Title: Phosphosite changes between 2 hours and 30 minutes of Salmonella infection in human HCT116 cells (rows 1–291 of 874)

Human HCT116 colorectal carcinoma cells infected with Salmonella for 2 hours are compared with cells infected for 30 minutes, both measured against a shared uninfected SILAC channel. The comparison separates early signalling during bacterial invasion from later events once bacteria are intracellular.

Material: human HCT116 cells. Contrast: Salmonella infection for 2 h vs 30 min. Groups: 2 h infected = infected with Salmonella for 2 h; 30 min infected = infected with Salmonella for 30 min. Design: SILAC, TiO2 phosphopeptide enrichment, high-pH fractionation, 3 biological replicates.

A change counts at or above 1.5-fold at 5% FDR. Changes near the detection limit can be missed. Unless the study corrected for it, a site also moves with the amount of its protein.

Of 8622 phosphorylation sites compared, 339 were higher and 535 lower in “2 h infected” than in “30 min infected”.

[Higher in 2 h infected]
Gene	Residue	Protein id	Description	Fold change
CHEK2	S260	O96017	Serine/threonine-protein kinase Chk2	5.6x
RPS6	S236	P62753	Small ribosomal subunit protein eS6	4.6x
SRGAP1	S932	Q7Z6B7	SLIT-ROBO Rho GTPase-activating protein 1	3.5x
ARHGEF17	S914	Q96PE2	Rho guanine nucleotide exchange factor 17	3.2x
SPTAN1	S1031	Q13813	Spectrin alpha chain, non-erythrocytic 1	3.2x
AMOTL2	S166	Q9Y2J4	Angiomotin-like protein 2	3.1x
NR2C2	S19	P49116	Nuclear receptor subfamily 2 group C member 2	3.1x
AKAP12	S780	Q02952	A-kinase anchor protein 12	3x
SLC43A3	S248	Q8NBI5	Solute carrier family 43 member 3	3x
HMGA1	S44	P17096	High mobility group protein HMG-I/HMG-Y	3x
RPS6	S242	P62753	Small ribosomal subunit protein eS6	2.9x
SAFB	S601	Q15424	Scaffold attachment factor B1	2.7x
RPS6	T241	P62753	Small ribosomal subunit protein eS6	2.7x
CTTNBP2NL	S568	Q9P2B4	CTTNBP2 N-terminal-like protein	2.6x
PLEKHG1	S497	Q9ULL1	Pleckstrin homology domain-containing family G member 1	2.6x
BCAR3	S375	O75815	Breast cancer anti-estrogen resistance protein 3	2.6x
AGAP3	T324	Q96P47	Arf-GAP with GTPase, ANK repeat and PH domain-containing protein 3	2.6x
PER1	S811	O15534	Period circadian protein homolog 1	2.6x
ARHGAP23	S423	Q9P227	Rho GTPase-activating protein 23	2.6x
LIMK1	S310	P53667	LIM domain kinase 1	2.5x
LARP6	S409	Q9BRS8	La-related protein 6	2.5x
PPFIA3	S1164	O75145	Liprin-alpha-3	2.5x
FCHO2	S387	Q0JRZ9	F-BAR domain only protein 2	2.5x
ATAT1	S315	Q5SQI0	Alpha-tubulin N-acetyltransferase 1	2.5x
EPB41	S555	P11171	Protein 4.1	2.5x
DMXL1	T1900	Q9Y485	DmX-like protein 1	2.4x
DTNB	S608	O60941	Dystrobrevin	2.4x
DNAJC2	S47	Q99543	DnaJ homolog subfamily C member 2	2.4x
ATXN2L	S409	Q8WWM7	Ataxin-2-like protein	2.4x
LEMD2	S134	Q8NC56	LEM domain-containing protein 2	2.3x
PALM	T141	O75781	Paralemmin-1	2.3x
PALM	T145	O75781	Paralemmin-1	2.3x
LDLRAP1	S14	Q5SW96	Low density lipoprotein receptor adapter protein 1	2.3x
MAPK6	S189	Q16659	Mitogen-activated protein kinase 6	2.3x
BRSK2	S367	Q8IWQ3	Serine/threonine-protein kinase BRSK2	2.3x
CTNND1	T916	O60716	Catenin delta-1	2.3x
LMNA	S636	P02545	Prelamin-A/C	2.2x
FCHO2	T385	Q0JRZ9	F-BAR domain only protein 2	2.2x
GAB2	S543	Q9UQC2	GRB2-associated-binding protein 2	2.2x
NUP153	S330	P49790	Nuclear pore complex protein Nup153	2.2x
STIM1	S575	Q13586	Stromal interaction molecule 1	2.2x
CLTA	S105	P09496	Clathrin light chain A	2.2x
ATXN2L	S406	Q8WWM7	Ataxin-2-like protein	2.2x
PHLDB2	T898	Q86SQ0	Pleckstrin homology-like domain family B member 2	2.2x
EPB41L1	S546	Q9H4G0	Band 4.1-like protein 1	2.2x
RPS6	S244	P62753	Small ribosomal subunit protein eS6	2.2x
KRT8	S253	P05787	Keratin, type II cytoskeletal 8	2.1x
TLK1	S94	Q9UKI8	Serine/threonine-protein kinase tousled-like 1	2.1x
WEE1	T187	P30291	Wee1-like protein kinase	2.1x
WEE1	T190	P30291	Wee1-like protein kinase	2.1x
SUPT6H	T1532	Q7KZ85	Transcription elongation factor SPT6	2.1x
PEAK1	S1217	Q9H792	Inactive tyrosine-protein kinase PEAK1	2.1x
USP6NL	S396	Q92738	USP6 N-terminal-like protein	2.1x
MYC	T73	P01106	Myc proto-oncogene protein	2.1x
PPHLN1	S172	Q8NEY8	Periphilin-1	2.1x
ATXN2	S624	Q99700	Ataxin-2	2.1x
ARHGAP1	S50	Q07960	Rho GTPase-activating protein 1	2.1x
LSM14A	S183	Q8ND56	Protein LSM14 homolog A	2.1x
ABLIM1	S458	O14639	Actin-binding LIM protein 1	2.1x
MAP2	S1782	P11137	Microtubule-associated protein 2	2.1x
TBC1D4	S757	O60343	TBC1 domain family member 4	2x
FLNB	S2478	O75369	Filamin-B	2x
NFAT5	T241	O94916	Nuclear factor of activated T-cells 5	2x
RAB11FIP5	S188	Q9BXF6	Rab11 family-interacting protein 5	2x
ARHGAP1	S49	Q07960	Rho GTPase-activating protein 1	2x
CREB3L2	S191	Q70SY1	Cyclic AMP-responsive element-binding protein 3-like protein 2	2x
TRIP12	S997	Q14669	E3 ubiquitin-protein ligase TRIP12	2x
SHROOM2	S847	Q13796	Protein Shroom2	2x
CCSER1	S448	Q9C0I3	Serine-rich coiled-coil domain-containing protein 1	2x
MARK1	S588	Q9P0L2	Serine/threonine-protein kinase MARK1	2x
SUPT6H	S1535	Q7KZ85	Transcription elongation factor SPT6	2x
RPS8	T130	P62241	40S ribosomal protein S8	2x
EPB41L1	T550	Q9H4G0	Band 4.1-like protein 1	2x
RASAL2	S739	Q9UJF2	Ras GTPase-activating protein nGAP	2x
CEP192	S2110	Q8TEP8	Centrosomal protein of 192 kDa	2x
STIM1	S512	Q13586	Stromal interaction molecule 1	2x
IRS1	S348	P35568	Insulin receptor substrate 1	2x
CAP1	T307	Q01518	Adenylyl cyclase-associated protein 1	2x
PAK6	S246	Q9NQU5	Serine/threonine-protein kinase PAK 6	2x
PI4K2A	S5	Q9BTU6	Phosphatidylinositol 4-kinase type 2-alpha	2x
USP24	S1141	Q9UPU5	Ubiquitin carboxyl-terminal hydrolase 24	1.9x
NFE2L2	S433	Q16236	Nuclear factor erythroid 2-related factor 2	1.9x
MATR3	S211	P43243	Matrin-3	1.9x
FAM83B	S764	Q5T0W9	Protein FAM83B	1.9x
SRGAP2	S916	O75044	SLIT-ROBO Rho GTPase-activating protein 2	1.9x
WIZ	S1134	O95785	Protein Wiz	1.9x
JUN	S63	P05412	Transcription factor Jun	1.9x
CAP1	S308	Q01518	Adenylyl cyclase-associated protein 1	1.9x
DLG1	S575	Q12959	Disks large homolog 1	1.9x
PLEKHG3	S76	A1L390	Pleckstrin homology domain-containing family G member 3	1.9x
ITGB4	S1521	P16144	Integrin beta-4	1.9x
LSM14A	S182	Q8ND56	Protein LSM14 homolog A	1.9x
ZC3H13	S1014 and/or S1017	Q5T200	Zinc finger CCCH domain-containing protein 13	1.9x
ARHGAP21	S616	Q5T5U3	Rho GTPase-activating protein 21	1.9x
RPRD2	S909	Q5VT52	Regulation of nuclear pre-mRNA domain-containing protein 2	1.9x
FAM171A1	S460	Q5VUB5	Protein FAM171A1	1.9x
AGPS	S42	O00116	Alkyldihydroxyacetonephosphate synthase, peroxisomal	1.9x
PRPF38B	S529	Q5VTL8	Pre-mRNA-splicing factor 38B	1.9x
KAT7	S57	O95251	Histone acetyltransferase KAT7	1.9x
OSBPL11	S181	Q9BXB4	Oxysterol-binding protein-related protein 11	1.9x
PAK6	S351	Q9NQU5	Serine/threonine-protein kinase PAK 6	1.9x
TJP2	S325	Q9UDY2	Tight junction protein 2	1.9x
TNKS1BP1	S1024	Q9C0C2	182 kDa tankyrase-1-binding protein	1.9x
FUBP1	S140	Q96AE4	Far upstream element-binding protein 1	1.9x
TNKS1BP1	S228 and/or T239	Q9C0C2	182 kDa tankyrase-1-binding protein	1.9x
ZBTB21	T431	Q9ULJ3	Zinc finger and BTB domain-containing protein 21	1.9x
SEPTIN9	T49	Q9UHD8	Septin-9	1.9x
MACF1	S200	A0A0A6YYJ5	Uncharacterized protein KIAA0754	1.9x
BCLAF1	T355	Q9NYF8	Bcl-2-associated transcription factor 1	1.9x
RASAL2	S736	Q9UJF2	Ras GTPase-activating protein nGAP	1.9x
KLF2	S248	Q9Y5W3	Krueppel-like factor 2	1.9x
PI4K2A	S47	Q9BTU6	Phosphatidylinositol 4-kinase type 2-alpha	1.9x
MARK2	S390	Q7KZI7	Serine/threonine-protein kinase MARK2	1.9x
TRA2B	S99	P62995	Transformer-2 protein homolog beta	1.9x
PTGES2	S95	Q9H7Z7	Prostaglandin E synthase 2	1.9x
RPS6	S247	P62753	Small ribosomal subunit protein eS6	1.9x
NSD2	T110	O96028	Histone-lysine N-methyltransferase NSD2	1.9x
ZNF185	S2	O15231	Zinc finger protein 185	1.9x
IWS1	S415 and/or S420	Q96ST2	Protein IWS1 homolog	1.9x
EPB41L1	S544	Q9H4G0	Band 4.1-like protein 1	1.8x
ROCK2	S1361	O75116	Rho-associated protein kinase 2	1.8x
AMOTL1	T902	Q8IY63	Angiomotin-like protein 1	1.8x
AMOTL1	S906	Q8IY63	Angiomotin-like protein 1	1.8x
ITGB4	S1501	P16144	Integrin subunit beta 4	1.8x
CTNND1	S252	O60716	Catenin delta-1	1.8x
AKAP12	S283	Q02952	A-kinase anchor protein 12	1.8x
TRNP1	S224	Q6NT89	TMF-regulated nuclear protein 1	1.8x
DDX20	S268	Q9UHI6	Probable ATP-dependent RNA helicase DDX20	1.8x
TTYH2	S512	Q9BSA4	Protein tweety homolog	1.8x
TTYH2	S504	Q9BSA4	Protein tweety homolog	1.8x
STK10	S438	O94804	Serine/threonine-protein kinase 10	1.8x
DCP1A	T531	Q9NPI6	mRNA-decapping enzyme 1A	1.8x
UTP14A	S453	Q9BVJ6	U3 small nucleolar RNA-associated protein 14 homolog A	1.8x
MACF1	S5912	H3BPE1	Microtubule-actin cross-linking factor 1, isoforms 1/2/3/5	1.8x
APPL1	S401	Q9UKG1	DCC-interacting protein 13-alpha	1.8x
CLASP1	S588	Q7Z460	CLIP-associating protein 1	1.8x
EIF4G2	S395	P78344	Eukaryotic translation initiation factor 4 gamma 2	1.8x
MINK1	S778	Q8N4C8	Misshapen-like kinase 1	1.8x
MAP2	T1649	P11137	Microtubule-associated protein 2	1.8x
CDC6	S45	Q99741	Cell division control protein 6 homolog	1.8x
ADAM17	S791	P78536	Disintegrin and metalloproteinase domain-containing protein 17	1.8x
NDRG3	T329	Q9UGV2	Protein NDRG3	1.8x
RPS6	S240	P62753	Small ribosomal subunit protein eS6	1.8x
EPS8L2	T303	Q9H6S3	Epidermal growth factor receptor kinase substrate 8-like protein 2	1.8x
MAP1S	S731	Q66K74	Microtubule-associated protein 1S	1.8x

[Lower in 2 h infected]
Symbol	Site	Accession	Protein name	Fold change
RAB7A	S72	P51149	Ras-related protein Rab-7a	8.2x
ATAD2	S1302	Q6PL18	ATPase family AAA domain-containing protein 2	4.7x
HSPB1	S15	P04792	Heat shock protein beta-1	4x
UBR2	S734	Q8IWV8	E3 ubiquitin-protein ligase UBR2	3.5x
WASF2	S298	Q9Y6W5	Actin-binding protein WASF2	3.5x
ILF3	T504	Q12906	Interleukin enhancer-binding factor 3	3.3x
TACC1	S153	O75410	Transforming acidic coiled-coil-containing protein 1	3.3x
RANBP2	S1509	P49792	E3 SUMO-protein ligase RanBP2	3.3x
MTF2	S513	Q9Y483	Metal-response element-binding transcription factor 2	3.3x
NUP214	T1021	P35658	Nuclear pore complex protein Nup214	3.2x
FOXO3	S439	O43524	Forkhead box protein O3	3.2x
NUP153	S338	P49790	Nuclear pore complex protein Nup153	3.1x
KIAA1671	S52	Q9BY89	Uncharacterized protein KIAA1671	3.1x
DCAF1	S979	Q9Y4B6	DDB1- and CUL4-associated factor 1	3.1x
PLEKHA1	S380	Q9HB21	Pleckstrin homology domain-containing family A member 1	3x
GLYR1	S130	Q49A26	Putative oxidoreductase GLYR1	3x
ARVCF	S864	O00192	Armadillo repeat protein deleted in velo-cardio-facial syndrome	3x
TRRAP	S2077	Q9Y4A5	Transformation/transcription domain-associated protein	3x
HAUS6	S899	Q7Z4H7	HAUS augmin-like complex subunit 6	2.9x
DNMBP	S1351	Q6XZF7	Dynamin-binding protein	2.9x
XPO1	S1055	O14980	Exportin-1	2.9x
DOP1B	S610	Q9Y3R5	Protein DOP1B	2.8x
KIDINS220	S1633	Q9ULH0	Kinase D-interacting substrate of 220 kDa	2.8x
KIF4A	T799	O95239	Chromosome-associated kinesin KIF4A	2.8x
PRRC2A	S166	P48634	Protein PRRC2A	2.8x
RTKN	S30	Q9BST9	Rhotekin	2.8x
ZC3H11A	S290	O75152	Zinc finger CCCH domain-containing protein 11A	2.8x
PNN	S66	Q9H307	Pinin	2.8x
GABPA	S303	Q06546	GA-binding protein alpha chain	2.8x
BAZ1B	S189	Q9UIG0	Tyrosine-protein kinase BAZ1B	2.7x
SHTN1	S467	A0MZ66	Shootin-1	2.7x
CAD	S1406	P27708	CAD protein	2.7x
SUGP2	S315	Q8IX01	SURP and G-patch domain-containing protein 2	2.7x
CEP170	S667	Q5SW79	Centrosomal protein of 170 kDa	2.7x
CLCC1	S438	Q96S66	Chloride channel CLIC-like protein 1	2.7x
TWF1	S143	Q12792	Twinfilin-1	2.7x
DDX17	S64	Q92841	Probable ATP-dependent RNA helicase DDX17	2.7x
ACIN1	S561	Q9UKV3	Apoptotic chromatin condensation inducer in the nucleus	2.6x
WASF2	S293	Q9Y6W5	Actin-binding protein WASF2	2.6x
TRIM28	T541	Q13263	Transcription intermediary factor 1-beta	2.6x
YBX1	S209	P67809	Y-box-binding protein 1	2.6x
PARP2	S226	Q9UGN5	Poly [ADP-ribose] polymerase	2.6x
RRP1B	S735	Q14684	Ribosomal RNA processing protein 1 homolog B	2.6x
PSMD11	S14	O00231	26S proteasome non-ATPase regulatory subunit 11	2.6x
CD44	S697	P16070	CD44 antigen	2.6x
MAPT	T529	P10636	Microtubule-associated protein tau	2.6x
UACA	S1353	Q9BZF9	Uveal autoantigen with coiled-coil domains and ankyrin repeats	2.6x
GATAD2B	S486	Q8WXI9	Transcriptional repressor p66-beta	2.5x
PAK2	S58	Q13177	Serine/threonine-protein kinase PAK 2	2.5x
NCOR2	T946	Q9Y618	Nuclear receptor corepressor 2	2.5x
UBE3B	S419	Q7Z3V4	Ubiquitin-protein ligase E3B	2.5x
DNMBP	S1005	Q6XZF7	Dynamin-binding protein	2.5x
MKI67	S3041	P46013	Proliferation marker protein Ki-67	2.5x
NCBP1	S22	Q09161	Nuclear cap-binding protein subunit 1	2.5x
SLF2	S653	Q8IX21	SMC5-SMC6 complex localization factor protein 2	2.5x
NELFE	S49	P18615	Negative elongation factor E	2.5x
CD2AP	S86	Q9Y5K6	CD2-associated protein	2.5x
EIF4EBP1	S83	Q13541	Eukaryotic translation initiation factor 4E-binding protein 1	2.5x
IKBKG	S43	Q9Y6K9	NF-kappa-B essential modulator	2.4x
DCBLD2	S606	Q96PD2	Discoidin, CUB and LCCL domain-containing protein 2	2.4x
TANK	S126	Q92844	TRAF family member-associated NF-kappa-B activator	2.4x
RPA1	S384	P27694	Replication protein A 70 kDa DNA-binding subunit	2.4x
ATAD2	S1151	Q6PL18	ATPase family AAA domain-containing protein 2	2.4x
TRIM28	S489	Q13263	Transcription intermediary factor 1-beta	2.4x
ZC3H7A	S316	Q8IWR0	Zinc finger CCCH domain-containing protein 7A	2.4x
IRF6	S424	O14896	Interferon regulatory factor 6	2.4x
CHAMP1	T152	Q96JM3	Chromosome alignment-maintaining phosphoprotein 1	2.4x
NELFE	S51	P18615	Negative elongation factor E	2.4x
AFDN	S1721	P55196	Afadin	2.4x
ITPR3	S916	Q14573	Inositol 1,4,5-trisphosphate-gated calcium channel ITPR3	2.4x
ITPRID2	S665	P28290	Protein ITPRID2	2.4x
ZNF444	S232	Q8N0Y2	Zinc finger protein 444	2.4x
UBXN2B	S56 and/or T59	Q14CS0	UBX domain-containing protein 2B	2.4x
STAT3	T714	P40763	Signal transducer and activator of transcription 3	2.4x
GIGYF2	S19	Q6Y7W6	GRB10-interacting GYF protein 2	2.3x
PARN	S557	O95453	Poly(A)-specific ribonuclease PARN	2.3x
RBBP8	S593	Q99708	DNA endonuclease RBBP8	2.3x
MAPK14	Y182	Q16539	Mitogen-activated protein kinase 14	2.3x
MAPK14	T180	Q16539	Mitogen-activated protein kinase 14	2.3x
ZNF507	S404	Q8TCN5	Zinc finger protein 507	2.3x
ITPRID2	S668	P28290	Protein ITPRID2	2.3x
CTNND1	S352	O60716	Catenin delta-1	2.3x
IRF2BPL	S657	Q9H1B7	Probable E3 ubiquitin-protein ligase IRF2BPL	2.3x
CCAR2	S124	Q8N163	Cell cycle and apoptosis regulator protein 2	2.3x
MLX	S45	Q9UH92	Max-like protein X	2.3x
PRKRA	S167	O75569	Interferon-inducible double-stranded RNA-dependent protein kinase activator A	2.3x
TOM1	S160	O60784	Target of Myb1 membrane trafficking protein	2.3x
NDC80	S62	O14777	Kinetochore protein NDC80 homolog	2.3x
LRRFIP2	S18	Q9Y608	Leucine-rich repeat flightless-interacting protein 2	2.3x
CUX1	S1296	P39880-6	Homeobox protein cut-like 1	2.3x
NR2C2	S68	P49116	Nuclear receptor subfamily 2 group C member 2	2.3x
KIAA1671	S508	Q9BY89	Uncharacterized protein KIAA1671	2.3x
TOP2A	S1374	P11388	DNA topoisomerase 2-alpha	2.3x
TOPBP1	S864	Q92547	DNA topoisomerase 2-binding protein 1	2.3x
CTDSPL2	S28	Q05D32	CTD small phosphatase-like protein 2	2.3x
EIF4B	S497	P23588	Eukaryotic translation initiation factor 4B	2.3x
MFF	S155 and/or S157	Q9GZY8	Mitochondrial fission factor	2.3x
LAMTOR1	S27	Q6IAA8	Ragulator complex protein LAMTOR1	2.2x
QSER1	S615	Q2KHR3	Glutamine and serine-rich protein 1	2.2x
CRK	S125	P46108	Adapter molecule crk	2.2x
NCBP1	T21	Q09161	Nuclear cap-binding protein subunit 1	2.2x
PHACTR2	S522	O75167	Phosphatase and actin regulator	2.2x
ATAD2	T1152	Q6PL18	ATPase family AAA domain-containing protein 2	2.2x
NEK9	S331	Q8TD19	Serine/threonine-protein kinase Nek9	2.2x
RPL24	T83	P83731	Large ribosomal subunit protein eL24	2.2x
AHNAK	S5448	Q09666	Neuroblast differentiation-associated protein AHNAK	2.2x
RTN4	S107	Q9NQC3	Reticulon-4	2.2x
RHBDD1	S314	Q8TEB9	Rhomboid-related protein 4	2.2x
STMN1	S63	P16949	Stathmin	2.2x
IFITM2	S9	Q01629	Interferon-induced transmembrane protein 2	2.2x
PBRM1	S39	Q86U86	Protein polybromo-1	2.2x
ACIN1	S1104	Q9UKV3	Apoptotic chromatin condensation inducer in the nucleus	2.2x
CCNY	S25	Q8ND76	Cyclin-Y	2.2x
TPX2	S125	Q9ULW0	Targeting protein for Xklp2	2.2x
EDC4	S583	Q6P2E9	Enhancer of mRNA-decapping protein 4	2.2x
RIF1	S1616	Q5UIP0	Telomere-associated protein RIF1	2.2x
PAK2	S20	Q13177	Serine/threonine-protein kinase PAK 2	2.2x
PUF60	T314	Q9UHX1	Poly(U)-binding-splicing factor PUF60	2.2x
CBL	S669	P22681	E3 ubiquitin-protein ligase CBL	2.2x
CAMKK2	S511	Q96RR4	Calcium/calmodulin-dependent protein kinase kinase 2	2.2x
CLIP2	S352	Q9UDT6	CAP-Gly domain-containing linker protein 2	2.2x
TSC2	S1364	P49815	Tuberin	2.2x
MAPK8	Y185	P45983	Mitogen-activated protein kinase 8	2.2x
PHC2	S704	Q8IXK0	Polyhomeotic-like protein 2	2.2x
PCIF1	T150	Q9H4Z3	mRNA (2'-O-methyladenosine-N(6)-)-methyltransferase	2.2x
NEDD1	S411	Q8NHV4	Protein NEDD1	2.2x
TANK	S384	Q92844	TRAF family member-associated NF-kappa-B activator	2.2x
ARHGEF12	S190	Q9NZN5	Rho guanine nucleotide exchange factor 12	2.1x
XRCC1	S266	P18887	DNA repair protein XRCC1	2.1x
ACIN1	T563	Q9UKV3	Apoptotic chromatin condensation inducer in the nucleus	2.1x
HN1L	S18	A6NGP5	Hematological and neurological expressed 1-like protein	2.1x
MKI67	T2231	P46013	Proliferation marker protein Ki-67	2.1x
MDC1	T1671	Q14676	Mediator of DNA damage checkpoint protein 1	2.1x
YAP1	S138	P46937	Transcriptional coactivator YAP1	2.1x
FAM21C	S228	J3KP36	WASH complex subunit FAM21C	2.1x
SHTN1	S249	A0MZ66	Shootin-1	2.1x
RBM14	S256	Q96PK6	RNA-binding protein 14	2.1x
PPP1R9B	S100	Q96SB3	Neurabin-2	2.1x
RIF1	S1422	Q5UIP0	Telomere-associated protein RIF1	2.1x
NUP133	S45	Q8WUM0	Nuclear pore complex protein Nup133	2.1x
MDC1	S1775	Q14676	Mediator of DNA damage checkpoint protein 1	2.1x
PLA2G4A	S727	P47712	Cytosolic phospholipase A2	2.1x
GTF2I	S784	P78347	General transcription factor II-I	2.1x
ACIN1	S825	Q9UKV3	Apoptotic chromatin condensation inducer in the nucleus	2.1x
FOXK1	S257	P85037	Forkhead box protein K1	2.1x
ARHGEF2	S122	Q92974	Rho guanine nucleotide exchange factor 2	2.1x

Ribosomal protein S6 sites S236, S242 and T241 increase between 30 minutes and 2 hours, pointing to later activation of mTOR-S6 kinase signalling, and CHEK2 S260 also rises. Early-responding sites such as RAB7A S72, HSPB1 S15 and NUP214 T1021 decline, showing that part of the invasion-phase response is transient.